# Subcellular compartment map of proteins in mock-infected human MRC-5 fibroblasts at 96 hours [1-433 of 867]

MRC-5 human fetal lung fibroblasts were mock-infected as the uninfected comparison for cytomegalovirus-infected cells, and were harvested four days later. The cells were fractionated. Each protein was assigned to an organelle from its distribution across the fractions.

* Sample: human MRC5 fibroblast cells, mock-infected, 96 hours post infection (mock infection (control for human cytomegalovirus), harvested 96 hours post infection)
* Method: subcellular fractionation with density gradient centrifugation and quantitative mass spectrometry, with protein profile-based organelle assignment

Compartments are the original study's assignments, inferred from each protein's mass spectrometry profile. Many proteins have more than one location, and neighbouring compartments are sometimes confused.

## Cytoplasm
* ACLY
* ACO1
* ACTN1
* ACTN4
* ACTR3
* ADAM17: annotated in UniProt as cell membrane
* ADD1
* ADD3
* ADH5
* AFAP1
* AHCY
* AHNAK: annotated in UniProt as nucleus
* AIDA
* AKR1C2
* ALDOA
* ANXA1
* ANXA11
* ANXA2: annotated in UniProt as secreted and extracellular space
* ANXA4: annotated in UniProt as zymogen granule membrane
* ANXA5
* ANXA6
* ANXA7
* APRT
* ARF1: annotated in UniProt as Golgi and synapse
* ARF4: annotated in UniProt as Golgi and membrane
* ARHGAP1
* ARHGAP12
* ARHGDIA
* ARL6IP1: annotated in UniProt as endomembrane system and endoplasmic reticulum
* ARPC1B
* ARPC2
* ARPC4
* ATIC
* BET1L: annotated in UniProt as Golgi
* BIN1
* BRK1
* BZW1
* CAB39
* CAMK2D: annotated in UniProt as cell membrane and sarcolemma
* CAND1
* CAP1: annotated in UniProt as cell membrane
* CAPN1
* CAPN2
* CAPNS1
* CAPZA1
* CCNY: annotated in UniProt as cell membrane and nucleus
* CCT2
* CCT3
* CCT4
* CCT5
* CCT6A
* CCT7
* CCT8
* CD44: annotated in UniProt as cell membrane and cell projection
* CD46
* CD99L2: annotated in UniProt as cell membrane and cell junction
* CDC37
* CDC42EP1
* CDCP1: annotated in UniProt as cell membrane and secreted
* CDH6: annotated in UniProt as cell membrane
* CHMP2A: annotated in UniProt as late endosome membrane and nucleus
* CHMP6: annotated in UniProt as endomembrane system and endosome membrane
* CHRM2: annotated in UniProt as cell membrane and postsynaptic cell membrane
* CLIC1
* CLIC4
* CNN1
* CNN2
* CNN3
* COPA
* COPB1
* COPG1
* CORO1B
* COTL1
* CPNE1
* CRIP2
* CROCC
* CSRP1: annotated in UniProt as nucleus
* CSRP2: annotated in UniProt as nucleus
* CTTN
* CUL5: annotated in UniProt as nucleus
* CYBRD1: annotated in UniProt as cell membrane and apical cell membrane
* CYFIP1
* DARS1
* DBN1
* DCBLD2: annotated in UniProt as membrane
* DCTN1
* DCUN1D3
* DDAH1
* DDAH2
* DDX1
* DDX6
* DNAJA2: annotated in UniProt as membrane
* DNM2
* DPYSL2
* DYNC1H1
* DYNC1I2
* EEF1A1
* EEF1D: annotated in UniProt as nucleus
* EEF1G
* EEF2
* EFNB1: annotated in UniProt as cell membrane and membrane raft
* EHD1: annotated in UniProt as recycling endosome membrane and early endosome membrane
* EHD2
* EHD4: annotated in UniProt as early endosome membrane and recycling endosome membrane
* EIF3A
* EIF4A1
* EIF4H
* EIF5A
* ELOB: annotated in UniProt as nucleus
* EMD: annotated in UniProt as nucleus
* ENAH
* ENDOD1: annotated in UniProt as secreted
* ENO1
* EPB41L2
* EPB41L3
* ESD
* EVA1A: annotated in UniProt as endoplasmic reticulum and lysosome
* FASN
* FERMT2
* FHL2
* FKBP1A
* FLII
* FLNC
* FSCN1
* G6PD
* GBE1
* GDI1
* GDI2
* GET3
* GIPC1
* GNAI1
* GNAI2
* GPI
* GSN
* GSTM3
* GSTO1
* GSTP1
* HDLBP
* HGS
* HINT1
* HPCAL1: annotated in UniProt as membrane
* HSP90AA1
* HSP90AB1
* HSPA4
* HSPB1
* HSPH1
* IDH1
* IGF2BP2
* IGFBP5
* IPO7
* KIF5B
* KPNB1
* KRAS
* KTN1: annotated in UniProt as endoplasmic reticulum
* LAMTOR3: annotated in UniProt as late endosome membrane
* LASP1
* LDHA
* LDHB
* LMO7
* LPP
* MAN2A2: annotated in UniProt as Golgi
* MAP1A
* MAP4
* MAPK1
* MAPK3
* MARCKS
* MARCKSL1
* MARK2
* MARS1
* MDH1
* MVP
* MYLK
* MYO1C
* NAGK
* NAP1L1
* NAPA: annotated in UniProt as cell membrane
* NARS1
* NEDD8: annotated in UniProt as nucleus
* NEO1: annotated in UniProt as cell membrane
* NHERF1
* NIBAN2
* NME1
* NOTCH2
* NPM1
* NRAS: annotated in UniProt as cell membrane and Golgi
* NSF
* NSFL1C
* NUDC
* PABPC1
* PALLD
* PALM: annotated in UniProt as cell membrane and cell projection
* PALM2AKAP2: annotated in UniProt as apical cell membrane
* PARVA
* PAWR
* PCBP1
* PDLIM1
* PDLIM5
* PDLIM7
* PEA15
* PEBP1
* PFKP
* PFN1
* PGAM1
* PGD
* PGK1
* PHGDH
* PHLDB1
* PIP5K1C
* PITPNB: annotated in UniProt as Golgi and endoplasmic reticulum
* PKM
* PLCB3
* PLCD3
* PLEKHO2
* PLIN3
* PLS3
* PPIA
* PPP1CB
* PPP1R12A
* PPP1R12C
* PPP1R18
* PPP2CB
* PPP2R1A
* PPP3CB
* PRAF2: annotated in UniProt as endosome membrane
* PRDX1
* PRDX2
* PRDX6
* PRKACA
* PRKAR1A: annotated in UniProt as cell membrane
* PRKAR2B
* PSEN1
* PSMA2
* PSMA4
* PSMA5
* PSMA7
* PSMB1
* PSMB4
* PSMB7
* PSMC2
* PSMC3
* PSMC4
* PSMC6
* PSMD13
* PSMD2
* PSME1
* PSME2
* PTGR1
* PVR: annotated in UniProt as cell membrane and secreted
* PYGB
* RAB11FIP1
* RAB13
* RAB1A
* RAB1B
* RAB23
* RAB34
* RACK1
* RAN
* RANBP1
* RAP1GDS1
* RAP2C
* RARS1
* RASA3: annotated in UniProt as cell membrane
* RDX
* RHEB
* RHOA
* RHOC: annotated in UniProt as cell membrane and cleavage furrow
* RNH1
* ROBO1: annotated in UniProt as cell membrane and cell projection
* ROCK1
* ROR2: annotated in UniProt as cell membrane
* RPGRIP1: annotated in UniProt as cell projection and cilium
* RPL19
* RPL35
* RPS10
* RPS11
* RPS13
* RPS14
* RPS16
* RPS19
* RPS20
* RPS28
* RPS3
* RPS7
* RPS8
* RPSA
* RTN1: annotated in UniProt as endoplasmic reticulum and Golgi
* RUVBL2
* S100A10
* S100A11
* S100A6
* SCAMP2: annotated in UniProt as Golgi and recycling endosome membrane
* SCD5: annotated in UniProt as endoplasmic reticulum
* SCRN1
* SEC13
* SEC22B: annotated in UniProt as endoplasmic reticulum and Golgi
* SEC23A
* SEPTIN9
* SERBP1
* SFN
* SFT2D2: annotated in UniProt as membrane
* SH3BGRL3
* SIRPA: annotated in UniProt as membrane
* SLC12A4: annotated in UniProt as cell membrane
* SLC7A5: annotated in UniProt as apical cell membrane and cell membrane
* SND1
* SNX18
* SNX3
* SNX9
* SORBS3
* SRM
* ST13
* STAT1
* STIP1
* STK24
* STMN2
* SYNCRIP
* TAGLN
* TAGLN2
* TBC1D10A: annotated in UniProt as cell projection and microvillus
* TBC1D10B
* TBCA
* TBCB
* TCP1
* TFG: annotated in UniProt as endoplasmic reticulum
* TGM2
* TJP2: annotated in UniProt as cell junction and adherens junction
* TKT
* TLN1
* TM4SF1: annotated in UniProt as membrane
* TMEM119
* TMEM237: annotated in UniProt as membrane and cell projection
* TMEM87B: annotated in UniProt as Golgi
* TMSB10
* TNFSF4: annotated in UniProt as membrane
* TNKS1BP1
* TNS3: annotated in UniProt as cell junction and focal adhesion
* TOLLIP
* TOM1L2
* TPI1
* TRIOBP
* TRIP11
* TUBB
* TUBB2A
* TUBB3
* TUBB4B
* TUBB6
* TXN
* TXNRD1
* UBA1
* UBE2L3
* UBE2N
* UCHL1
* UGDH
* USO1
* USP14
* USP47
* USP5
* VAMP3: annotated in UniProt as early endosome membrane and recycling endosome membrane
* VAT1
* VAT1L
* VCL
* VCP
* VIM
* VPS35
* WDR1
* XPO1
* YARS1
* YES1
* YKT6
* YWHAB
* YWHAE
* YWHAG
* YWHAH
* YWHAQ
* YWHAZ
* ZYX

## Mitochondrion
* AARS2
* AASS
* ABAT
* ABCB7
* ABHD11
* ABHD16A: annotated in UniProt as membrane
* ACAA2
* ACAD9
* ACADM
* ACADSB
* ACADVL
* ACO2
* ACOT13
* ACOT7
* ACOT9
* ACSF2
* ACSF3
* ACSL1
* ACSS3
* AFG3L2
* AGK
* AGPAT5
* AIFM1
* AK2
* AK3
* AKR7A2
* ALDH18A1
* ALDH1B1
* ALDH1L2
* ALDH2
* ALDH4A1
* ALDH6A1
* ALDH7A1
* ALDH9A1: annotated in UniProt as cytoplasm and cytosol
* APOOL
* ARMC10
* ARMCX3
* ASMTL
* ATAD3A
* ATP5F1A
* ATP5F1B
* ATP5F1C
* ATP5F1D
* ATP5IF1
* ATP5ME
* ATP5MG
* ATP5MK
* ATP5PB
* ATP5PD
* ATP5PF
* ATP5PO
* ATPAF1
* BAX
* BCAT2
* BCKDHA
* BCL2L13
* BCS1L

The peroxisome class includes ABCD1, ACOX3, CROT, FAR1, LONP2 and PEX16, all well-established peroxisomal proteins. The Golgi-associated protein TRIP11 is grouped with the cytosol, so some assignments in that class may be less reliable.